== Gnpat (Dihydroxyacetone phosphate acyltransferase, isoform C) in Drosophila melanogaster ==

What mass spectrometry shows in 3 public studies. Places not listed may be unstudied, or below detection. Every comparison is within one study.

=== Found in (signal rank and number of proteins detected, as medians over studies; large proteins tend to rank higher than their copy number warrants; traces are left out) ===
• testis	#2200 of 5700 (1 study)
• prepupa	#2500 of 6900 (1 study)
• larva	#2700 of 5100 (2 studies, 2200 to 3300)